Title: pot, GH09980p, Drosophila melanogaster

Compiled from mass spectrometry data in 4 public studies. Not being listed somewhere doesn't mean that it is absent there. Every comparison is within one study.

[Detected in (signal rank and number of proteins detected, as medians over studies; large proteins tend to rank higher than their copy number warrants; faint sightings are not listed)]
- head | rank 2700 of 5800 (2 studies, 2600 to 2700)
- prepupa | rank 4500 of 6900 (1 study)

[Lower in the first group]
- indirect flight muscles of adult Drosophila melanogaster; salm knockdown vs wild type: 3x (n=2)